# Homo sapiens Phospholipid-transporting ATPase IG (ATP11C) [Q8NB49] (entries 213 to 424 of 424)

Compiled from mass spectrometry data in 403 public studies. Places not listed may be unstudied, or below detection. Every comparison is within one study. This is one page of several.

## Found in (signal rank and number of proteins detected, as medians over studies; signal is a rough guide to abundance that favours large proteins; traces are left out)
* SU.86.86 cells: no. 4600 of 7900 (1 study)
* iPSC-derived macrophages: no. 4900 of 9100 (1 study)
* prostate cancer cells: no. 5100 of 9600 (1 study)
* A549 cells (Homo sapiens with Simian adenovirus Y25 with Severe acute respiratory syndrome coronavirus 2): no. 4100 of 6400 (1 study)
* neural progenitor cells: no. 4500 of 7500 (2 studies, 4100 to 4800)
* brain endothelial cells: no. 4800 of 8500 (1 study)
* glioblastoma cells: no. 4800 of 8700 (2 studies, 4300 to 5400)
* differentiated neural progenitor cells: no. 4000 of 5900 (1 study)
* blood outgrowth endothelial cells: no. 4700 of 8300 (1 study)
* colorectal cancer organoids: no. 4200 of 6400 (1 study)
* CD4+ T cells: no. 4500 of 7700 (1 study)
* SNU-423 cells: no. 4200 of 6600 (1 study)
* cancer cell lines: no. 4200 of 6600 (1 study)
* lung endothelial cells: no. 4800 of 8500 (1 study)
* SET-2 cells: no. 4000 of 5900 (1 study)
* LPS141 cells: no. 4300 of 6600 (1 study)
* bone marrow plasma cells: no. 4100 of 5900 (1 study)
* kidney endothelial cells: no. 5000 of 8500 (1 study)
* kidney cortex: no. 4200 of 6200 (1 study)
* fibroblasts (Homo sapiens with human cytomegalovirus): no. 4400 of 6600 (1 study)
* GP2d cells: no. 4300 of 6200 (1 study)
* ovarian tumor: no. 5100 of 8900 (1 study)
* LP-1 cells: no. 4900 of 8100 (1 study)
* articular chondrocytes: no. 4700 of 7200 (1 study)
* GAMG cells: no. 4700 of 7400 (1 study)
* Calu-3 cells (Homo sapiens with Severe acute respiratory syndrome coronavirus 2): no. 4800 of 7400 (1 study)
* T47D cells: no. 4600 of 6900 (1 study)
* Ishikawa cells: no. 4600 of 6800 (1 study)
* 22Rv1 cells: no. 4700 of 7000 (2 studies, 4600 to 4800)
* KM12SM cells: no. 4600 of 6700 (1 study)
* Huh7 cells: no. 5400 of 9000 (2 studies, 4500 to 6300)
* HepG2 cells: no. 5200 of 8200 (5 studies, 4400 to 5700)
* WM239A cells: no. 4900 of 7200 (1 study)
* OV81.2 cells: no. 4900 of 7200 (1 study)
* microglia: no. 5000 of 7200 (1 study)
* HMC3 cells: no. 5300 of 8100 (2 studies, 5100 to 5600)
* iPSC-derived cardiomyocytes: no. 5500 of 8600 (2 studies, 4100 to 7000)
* 293T cells: no. 5200 of 7600 (1 study)
* A431 cells: no. 5400 of 7900 (1 study)
* 293T cells (Homo sapiens with Severe acute respiratory syndrome coronavirus 2): no. 5300 of 7600 (1 study)
* iPSC-derived neural cells: no. 5600 of 8300 (1 study)
* A375 cells: no. 6000 of 9000 (1 study)
* MDA-MB-468 cells: no. 6800 of 11000 (1 study)

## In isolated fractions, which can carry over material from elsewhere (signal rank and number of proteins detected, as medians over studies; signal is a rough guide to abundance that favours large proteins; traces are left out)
* BEL-1 cells, cell surface: no. 34 of 2300 (1 study)
* Ewing sarcoma xenograft tumors, plasma membrane (Homo sapiens with Mus musculus): no. 42 of 1800 (1 study)
* TOM-1 cells, cell surface: no. 59 of 2300 (1 study)
* B-ALL cell lines, cell surface: no. 43 of 750 (1 study)
* REH cells, cell surface: no. 79 of 2300 (1 study)
* myeloma cell lines, cell surface: no. 56 of 850 (1 study)
* ARH-77 cells, cell surface: no. 110 of 2500 (1 study)
* KOPN-8 cells, cell surface: no. 110 of 2100 (1 study)
* SUP-B15 cells, cell surface: no. 120 of 2300 (1 study)
* L363 cells, cell surface: no. 140 of 3000 (1 study)
* SEM cells, cell surface: no. 140 of 2400 (1 study)
* RS4;11 cells, cell surface: no. 160 of 2600 (1 study)
* EBV B lymphoblastoid cells, cell surface: no. 190 of 2700 (1 study)
* plasma cells, cell surface: no. 250 of 3500 (1 study)
* BV-173 cells, cell surface: no. 250 of 2500 (1 study)
* HEK293T cells, extracellular vesicles: no. 300 of 2500 (3 studies, 290 to 640)
* A549 cells, early endosomes (Homo sapiens with Influenza A virus): no. 570 of 7400 (1 study)
* A549 cells, late endosomes (Homo sapiens with Influenza A virus): no. 620 of 7200 (1 study)
* RPMI 8226 cells, cell surface: no. 400 of 2900 (2 studies, 300 to 490)
* retinal pigment epithelium, mitochondria-enriched fraction: no. 520 of 4100 (1 study)
* AMO-1 cells, cell surface: no. 480 of 3000 (2 studies, 150 to 810)
* SHEP21N cells, membranes: no. 550 of 3200 (1 study)
* K562 cells, lysosomes: no. 600 of 3700 (1 study)
* SK-N-AS cells, plasma membrane: no. 660 of 4400 (1 study)
* SH-SY5Y cells, plasma membrane: no. 720 of 4600 (1 study)
* NLF cells, plasma membrane: no. 720 of 4300 (1 study)
* neuroblastoma xenograft, plasma membrane: no. 720 of 4300 (1 study)
* SH-SY5Y cells, cell surface: no. 540 of 2300 (1 study)
* IMR-5 cells, plasma membrane: no. 800 of 4500 (1 study)
* Kelly cells, plasma membrane: no. 720 of 3400 (1 study)
* SK-N-BE(2)-C cells, plasma membrane: no. 930 of 4900 (1 study)
* HEK293T cells, lysosomes: no. 700 of 2700 (1 study)
* NGP cells, plasma membrane: no. 990 of 5500 (1 study)
* NB-EBC1 cells, plasma membrane: no. 960 of 5000 (1 study)
* MOLM-14 cells, extracellular vesicles: no. 770 of 2800 (1 study)
* fibroblasts, organelles: no. 1200 of 6700 (1 study)
* fibroblasts, organelles (Homo sapiens with Murine respirovirus): no. 1200 of 6700 (1 study)
* T128 cells, cell surface: no. 820 of 2800 (1 study)
* NBL-S cells, plasma membrane: no. 1100 of 4800 (1 study)
* Jurkat cells, extracellular vesicles: no. 1100 of 4600 (1 study)
* K562 cells, lysosomal insoluble fraction: no. 1000 of 3600 (1 study)
* glioblastoma cells, mitochondria-associated membranes: no. 1500 of 7500 (1 study)
* LAPC-4 cells, extracellular vesicles: no. 1300 of 5600 (1 study)
* metastatic melanoma tissue, extracellular vesicles: no. 1500 of 6000 (1 study)
* fibroblasts, nucleus (Homo sapiens with Murine respirovirus): no. 1900 of 6600 (1 study)
* HEK293T cells, microsomes: no. 1800 of 6400 (1 study)
* fibroblasts, nucleus: no. 1900 of 6600 (1 study)

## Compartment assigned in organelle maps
* plasma membrane: MRC-5 cells, HFFF2 cells, fibroblasts, HEK293 cells, A549 cells
* endoplasmic reticulum, including peroxisome: NCI-H322 cells, U251 cells

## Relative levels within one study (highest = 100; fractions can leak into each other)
* BT-549 cells 100, HCC1187 cells 90, HCC1569 cells 58, LCC2 cells 54, down to SK-BR-3 cells 25
* BT-549 cells 100, MDA-MB-231 cells 42, HCC2157 cells 41, SUM185PE cells 34, down to MDA-MB-468 cells 20
* induced pluripotent stem cells 100, RKO cells 79, HT-29 cells 23
* TOM-1 cells cell surface 100, BEL-1 cells cell surface 75, REH cells cell surface 74, SEM cells cell surface 39, down to BV-173 cells cell surface 17
* UT-7 cells 100, EOL-1 cells 73, RS4;11 cells 65, OCI-AML5 cells 53, down to Mono-Mac-6 cells 16
* TMD5 cells 100, ALL-PO cells 87, Kasumi-10 cells 86, HAL-01 cells 71, down to KARPAS-45 cells 14
* COR-L24 cells 100, TT cells 77, KYSE-270 cells 59, SU.86.86 cells 35
* fractions of trophectoderm stem cells: extracellular vesicles 100, nanovesicles 40
* SK-N-AS cells 100, HEK293T cells 71, Jurkat cells 38, CAL-33 cells 16
* HEK293T cells 100, RPE1 cells 76, HCT116 cells 38, U2OS cells 37
* NCI-H1975 cells 100, K562 cells 38, LPS141 cells 38, A431 cells 32, down to SK-MEL-147 cells 16
* GIN31 cells membranes 100, astrocytes membranes 70, GIN8 cells membranes 51, GIN28 cells membranes 31
* fractions of neural stem cells: nucleus 100, whole 45, cytosol 33
* fractions of HEK293T cells: REEP5-positive ER membrane vesicles 100, microsomes 91, whole 56

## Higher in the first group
* osteogenic induction for 14 days vs growth medium (day 0), mock control cells, in human ASC/TERT1 adipose-derived mesenchymal stem cells carrying an empty vector: 1.8× (n=3)
* EBV infection (7 days) vs uninfected, in primary B cells isolated from human peripheral blood and cultured: 1.4× (n=3)
* EBV infection (14 days) vs uninfected, in primary B cells isolated from human peripheral blood and cultured: 1.6× (n=3)
* EBV infection (28 days) vs uninfected, in primary B cells isolated from human peripheral blood and cultured: 1.6× (n=3)
* SARS-CoV infection vs mock, both vehicle-treated, in primary normal human bronchial epithelial cells (NHBE) grown in culture: quantified only in SARS-CoV vehicle (n=6)
* SARS-CoV-2 infection vs mock, both vehicle-treated, in primary normal human bronchial epithelial cells (NHBE) grown in culture: quantified only in SARS-CoV-2 vehicle (n=6)
* MRPS27 knockout vs wild type, in human HEK293 cells: 3.3× (n=4)
* MG132 vs DMSO in complete medium, in human HEK293T cells: 2× (n=4)
* MG132 vs DMSO in cysteine-free medium, in human HEK293T cells: 1.7× (n=4)
* HNF4A DNA-binding domain deletion vs wild type, at day 9, in hepatic progenitor cells (day 9 of differentiation) derived from human embryonic stem cells: 3.3× (n=4)
* HNF4A SUMO consensus motif mutant (K365R, D367A) vs wild type, at day 9, in hepatic progenitor cells (day 9 of differentiation) derived from human embryonic stem cells: 2.1× (n=4)
* Torin2 (24 h) vs DMSO, in human HMC3 microglial cells: 1.7× (n=3)
* Ngn2-induced neurons (18 days) vs hiPSCs, in human hiPSC-derived Ngn2-induced neurons vs human hiPSCs: 1.7× (n=2)
* Torin vs untreated, in quintuple ER-phagy receptor knockout, in day-12 induced neurons derived from human H9 embryonic stem cells: 1.3× (n=3)
* day 7 of neuronal differentiation vs undifferentiated iPSCs, in human KOLF2.1J iPSCs differentiated into neurons in culture: 1.6× (n=5)
* day 11 of differentiation vs day 0 iPSCs, in human Ff-I01 iPSCs differentiated into hepatocyte-like cells in 2D culture: 1.7× (n=3)
* day 13 of differentiation vs day 0 iPSCs, in human Ff-I01 iPSCs differentiated into hepatocyte-like cells in 2D culture: 2.2× (n=3)
* day 17 of differentiation vs day 0 iPSCs, in human Ff-I01 iPSCs differentiated into hepatocyte-like cells in 2D culture: 2× (n=2)
* chronic BRAF-inhibitor resistant vs parental, both DMSO-treated, in human K029A melanoma cells: 1.7× (n=3)
* long-term estrogen-deprived (LTED) vs parental, both serum-starved and unstimulated, in human MCF7 breast cancer cells: 1.5× (n=3)
* long-term estrogen-deprived (LTED) cells in their own estrogen-free medium vs parental cells in normal medium, in human MCF7 breast cancer cells: 2× (n=3)
* tamoxifen-resistant (TAMR) cells with 4-hydroxytamoxifen vs parental cells in normal medium, in human MCF7 breast cancer cells: 1.6× (n=3)
* long-term estrogen deprivation vs parental regular medium, in human MCF7 breast cancer cells: 2× (n=3)
* IFN-γ (48 h) vs no IFN-γ, both with PTP4A1 siRNA, in human NCI-H1944 lung adenocarcinoma cells: 1.4× (n=3)
* RMC-7977 (168 h) vs DMSO, in human PANC-1 pancreatic cancer cells: 2× (n=3)
* TBXT-inhibiting DARPin D4 vs control DARPin E3_5, both with IGFBP3 knockout, in human UM-Chor1 chordoma cells expressing Cas9: 1.5× (n=3)

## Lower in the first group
* doxycycline-induced EWSR1-FLI1 knockdown vs untreated, in human A673 Ewing sarcoma cells with doxycycline-inducible EWSR1-FLI1 shRNA: 1.9× (n=3)
* adrenocortical tumour vs normal adrenal tissue, in adrenal gland tissue from children: 1.5× (n=32)
* triple-negative breast tumor vs matched adjacent non-tumor tissue, in surgically resected breast tissue from patients with triple-negative breast cancer: 2.3× (n=9)
* day 43 vs day 0 of differentiation, in human cerebral organoids derived from stem cells: 1.6× (n=4)
* day 70 vs day 0 of differentiation, in human cerebral organoids derived from stem cells: 1.9× (n=4)
* day 120 vs day 0 of differentiation, in human cerebral organoids derived from stem cells: 2.3× (n=4)
* cortical organoids (IDMA medium) vs undifferentiated iPSCs, in 10-week cortical organoids differentiated from human induced pluripotent stem cells vs human induced pluripotent stem cells (UCLiOO017-A-1 line): quantified only in iPSC (n=3)
* embryoid bodies vs iPSCs, in embryoid bodies differentiated from human hi12 iPSCs vs human hi12 induced pluripotent stem cells: 1.4× (n=3)
* TM9SF2 knockdown vs non-targeting shRNA control, in human H460 lung cancer cells: 1.6× (n=3)
* BRG1 knockout after 8 months vs early time point, in human HCT116 colorectal cancer cells: 1.3× (n=2)
* MARCHF6 knockout vs non-targeting control, in human HEK293T cells: 1.3× (n=3)
* day 1 vs day 0 of neuronal differentiation, in H9 human embryonic stem cells differentiating into induced neurons by NGN2 induction: 1.4× (n=2)
* day 2 vs day 0 of neuronal differentiation, in H9 human embryonic stem cells differentiating into induced neurons by NGN2 induction: 1.7× (n=2)
* day 4 vs day 0 of neuronal differentiation, in H9 human embryonic stem cells differentiating into induced neurons by NGN2 induction: 1.7× (n=2)
* day 6 vs day 0 of neuronal differentiation, in H9 human embryonic stem cells differentiating into induced neurons by NGN2 induction: 1.4× (n=2); this study has 2 more such comparisons
* day 3 vs day 0 of doxycycline-induced NGN3 differentiation, in human NGN3-inducible iPSC-derived neurons (NGN3m line) differentiated in culture: 1.9× (n=3)
* day 4 of differentiation vs day 0 iPSCs, in human Ff-I01 iPSCs differentiated into hepatocyte-like cells in 2D culture: 2.1× (n=2)
* hepatocellular carcinoma tumor vs adjacent non-tumor tissue, in liver tissue from patients with hepatocellular carcinoma: 6× (n=124)
* hepatocellular carcinoma tumor vs matched adjacent non-tumor tissue, in liver tissue of hepatocellular carcinoma patients: 3.2× (n=8)
* 10 nM R1881 vs ethanol vehicle, in human LNCaP cells grown in charcoal-stripped serum medium: 1.5× (n=3)
* CL1-5 cell line vs CL1-0 cell line, in membrane proteins from human lung adenocarcinoma cell lines: 2.2× (n=3)
* doxycycline-induced CTTN knockdown vs uninduced, in Mel-167 circulating melanoma tumor cell line with doxycycline-inducible CTTN shRNA: 2.6× (n=3)
* 100 nM crenolanib vs DMSO control, in extracellular vesicles secreted by human MOLM-14 acute myeloid leukemia cells: 1.7× (n=3)
* 10 nM crenolanib plus 50 nM HPI-1 vs DMSO control, in extracellular vesicles secreted by human MOLM-14 acute myeloid leukemia cells: 1.6× (n=3)
* day 8 vs day 0 of neuronal induction, 2D culture, in human ReNcell neural stem cells differentiated into neurons: 1.5× (n=2)
* day 18 vs day 0 of neuronal induction, 2D culture, in human ReNcell neural stem cells differentiated into neurons: 1.8× (n=2)
* differentiated vs undifferentiated, wild type, in human SH-SY5Y neuroblastoma cells: 1.7× (n=3)
* retinoic acid then retinoic acid plus TPA in 10% FBS for 6 days vs undifferentiated, in human SH-SY5Y neuroblastoma cells: 2.2× (n=3)
* retinoic acid then retinoic acid plus TPA in 3% FBS for 6 days vs undifferentiated, in human SH-SY5Y neuroblastoma cells: 2.1× (n=3)
* day 60 vs day 40, in intact dorsal forebrain-enriched telencephalic organoids grown from human H9 embryonic stem cells: 1.7× (n=3)

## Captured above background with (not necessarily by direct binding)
* anti-PD-L1 proximity biotinylation pull-down vs IgG1 isotype control, in streptavidin pull-downs of surface proximity-biotinylated proteins from human BLM melanoma cells: 3.6× (n=3)
* CD47 pull-down vs control vector, in anti-HA pull-downs from human glioblastoma cells: quantified only in CD47 full length (n=3)
* FLAG-ACAD11 pull-down vs empty vector control pull-down, in anti-FLAG pull-downs from human HEK293 cells: 3.3× (n=5)
* APEX2-CFTR WT pull-down vs non-transfected cells, in streptavidin pull-downs of biotinylated proteins from human HEK293 cells: quantified only in APEX2-CFTR WT (n=3)
* DOR-APEX2 pull-down vs cytoplasmic GFP-APEX2 pull-down, both with non-targeting siRNA, in streptavidin pull-downs of APEX2-biotinylated proteins from human HEK293 Flp-In cells: 4× (n=3)
* SLC12A6 pull-down vs GFP-SH control pull-down, in Strep-Tactin pull-downs from human HEK293 cells with doxycycline-induced tagged protein expression: quantified only in SLC12A6 bait (n=2)
* biotinylated glycoproteins vs non-biotinylated background, parental cells, in cell surface of human 293T cells: 160× (n=4)
* biotinylated glycoproteins vs non-biotinylated background, TECPR2 mutant cells, in cell surface of human 293T cells: 110× (n=4)
* with hydroxylamine vs without hydroxylamine, in acyl-biotin exchange pull-downs from human HEK293T cells: 16× (n=2)
* endosome APEX2 (2xFYVE) vs cytosolic APEX2 (NES), in streptavidin pull-downs of APEX2-biotinylated proteins from human HEK293T cells: 2.7× (n=3)
* lysosomal APEX2 (LAMP1) vs cytosolic APEX2 (NES), in streptavidin pull-downs of APEX2-biotinylated proteins from human HEK293T cells: 2.7× (n=3)
* late endosome/lysosome APEX2 (LAMTOR1) vs cytosolic APEX2 (NES), in streptavidin pull-downs of APEX2-biotinylated proteins from human HEK293T cells: 3× (n=3)
* PLD3-FLAG pull-down vs untagged PLD3 control, in anti-FLAG pull-downs from human HEK293T cells co-expressing PLD3 and FICD: quantified only in PLD3-FLAG bait (n=3)
* mEGFP-SEC22B pull-down vs mEGFP alone pull-down, in GFP-Trap pull-downs from lentivirally transduced human HUVECs: quantified only in SEC22B-GFP (n=3)
* EV RNA-tagged pull-down vs control, 3 h co-incubation, in RNA-binding protein pull-downs from human Jurkat T cells co-incubated with EVs from RBE cells: 3.5× (n=3)
* EV RNA-tagged pull-down vs control, 5 h co-incubation, in RNA-binding protein pull-downs from human Jurkat T cells co-incubated with EVs from RBE cells: quantified only in EV RNA 5 h (n=3)
* galectin-9 IP vs isotype IgG IP, in anti-galectin-9 immunoprecipitates from human monocyte-derived dendritic cells vs anti-IgG isotype control immunoprecipitates from human monocyte-derived dendritic cells: quantified only in Gal9 IP (n=3)
* MFN2 pull-down vs IgG control pull-down, in wild-type cells, in anti-MFN2 immunoprecipitations from human MShef11 embryonic stem cells vs anti-IgG control immunoprecipitations from human MShef11 embryonic stem cells: quantified only in WT MFN2 IP (n=3)
* LAMTOR1-GFP pull-down vs GFP alone, in USP32 wild-type cells, in GFP-Trap pull-downs from transfected human RPE-1 cells: 11× (n=3)

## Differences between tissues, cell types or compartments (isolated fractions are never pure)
* membrane/organelle fraction vs cytosol, resting cells, in Homo sapiens CD4+ T cells: 2.3× higher (n=3)
* foreskin fibroblasts vs H9 embryonic stem cells, in Homo sapiens: 1.3× lower (n=3)
* nuclear vs cytoplasmic fraction, mock-infected, in Homo sapiens foreskin fibroblasts: 9.5× higher (n=3)
* plasma membrane vs crude membrane in HBMEC/ciB cells, in Homo sapiens HBMEC/ciB cells: 1.7× higher (n=3)
* plasma membrane vs crude membrane in hCMEC/D3 cells, in Homo sapiens hCMEC/D3 cells: 1.6× higher (n=3)
* microsomes vs cell lysate, in human HEK293T cells expressing cleavable epitope-tagged REEP5: 1.5× higher (n=3)
* HT-29 cells vs iPSCs, in Homo sapiens: 4.3× lower (n=3)
* 30,000 g pellet vs 10,000 g pellet, in extracellular vesicles from conditioned medium of human Jurkat cells: 2.1× higher (n=3)
* 100,000 g pellet vs 10,000 g pellet, in extracellular vesicles from conditioned medium of human Jurkat cells: 2.2× higher (n=3)
* liver sinusoidal endothelial cells vs hepatocytes, in Homo sapiens: 3× lower (n=3)
* MoVes vs small EVs, in extracellular vesicles from human MDA-MB-231 breast cancer cells: 2.1× higher (n=3)
* nucleus vs whole cell input, in human neural stem cells: 2× higher (n=4)
* nucleus vs cytosol, in human neural stem cells: 2.5× higher (n=4)
* extracellular vesicles vs whole cell lysate, in Homo sapiens trophectoderm stem cells: quantified only in EVs (n=6)

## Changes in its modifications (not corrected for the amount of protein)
* K135 acetylation (Q8NB49): MS-275 (3 µM, 24 h) vs untreated, in human HAP1 cells: 1.5× higher (n=3)
* S1108 phosphorylation (Q8NB49): okadaic acid vs untreated, in human retinal pigment epithelial cells: 1.6× lower (n=3)
* S1110 phosphorylation (Q8NB49): 10% serum (10 min) vs untreated, in human cardiac myocytes (HCM) in culture: 31× lower (n=4)
* S1110 phosphorylation (Q8NB49): vvDD-IL2 vaccinia virus infection vs mock, in human PANC-1 pancreatic carcinoma cells: 1.4× higher (n=4)
* S1116 phosphorylation (Q8NB49): 10% serum (10 min) vs untreated, in human BT-474 cells: 5.3× lower (n=4)
* S1116 phosphorylation (Q8NB49): 10% serum (10 min) vs untreated, in human cardiac myocytes (HCM) in culture: 2.2× lower (n=4)
* S1116 phosphorylation (Q8NB49): 10% serum (10 min) vs untreated, in human HaCaT cells: 5.7× lower (n=4)
* S1116 phosphorylation (Q8NB49): 10% serum (10 min) vs untreated, in human ML-1 cells: 2.1× lower (n=4)
* S1126 phosphorylation (Q8NB49): 10% serum (10 min) vs untreated, in human BT-474 cells: 2.7× lower (n=4)
* S1126 phosphorylation (Q8NB49): MRTX1257 (72 h) vs DMSO, in human NCI-H358 lung cancer cells: 1.9× lower (n=4)
* S1126 phosphorylation (Q8NB49): okadaic acid vs untreated, in human retinal pigment epithelial cells: 1.8× lower (n=3)
* S1126 phosphorylation (Q8NB49): 8 days vs 0 min of differentiation, in human pluripotent stem cells differentiating into cerebral organoids: 1.3× lower (n=4)
* S1126 phosphorylation (Q8NB49): MRTX1257 (72 h) vs DMSO, in human SW837 colorectal cancer cells: 1.9× lower (n=4)
* S1129 phosphorylation (Q8NB49): DYRK1A(WT)-SFB overexpression vs parental, in human RPE-1 retinal pigment epithelial cells: 2.1× higher (n=4)
* S1129 phosphorylation (Q8NB49): kinase-dead DYRK1A(K188R)-SFB vs wild-type DYRK1A-SFB overexpression, in human RPE-1 retinal pigment epithelial cells: 2.1× lower (n=4)
* S234 phosphorylation (Q8NB49): 30 min anti-IgM stimulation vs unstimulated, both with DMSO solvent, in human BL-2 Burkitt lymphoma cells: 2× higher (n=2)
* S445 phosphorylation (Q8NB49): cisplatin for 24 h vs untreated, V5 control cells, in human OVCAR5 ovarian cancer cells: 2× lower (n=4)